Title: Triticum aestivum LOC123104990 – DUF3700 domain-containing protein

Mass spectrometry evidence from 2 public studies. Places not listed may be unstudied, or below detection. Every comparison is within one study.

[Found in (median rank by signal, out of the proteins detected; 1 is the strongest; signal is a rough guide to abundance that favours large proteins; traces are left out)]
- root | no. 490 of 6100 (1 study)
- leaf | no. 1600 of 4100 (1 study)

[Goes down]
- drought (20% PEG-6000, 8 days) vs control, in leaves of hydroponically grown wheat seedlings (cultivar Leningradskaya 6): 1.5× (n=3)